**rab31 Ras-related protein Rab-31 isoform X1 in Danio rerio [A0A8N7UW24]**

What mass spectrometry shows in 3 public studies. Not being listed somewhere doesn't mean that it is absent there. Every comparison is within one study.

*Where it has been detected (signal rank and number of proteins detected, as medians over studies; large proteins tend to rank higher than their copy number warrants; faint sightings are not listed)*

PAC2 cells [rank 1100 of 6400 (1 study)]
liver [rank 3000 of 5200 (1 study)]
ventricle [rank 3300 of 5000 (1 study)]
atrium [rank 3500 of 5300 (1 study)]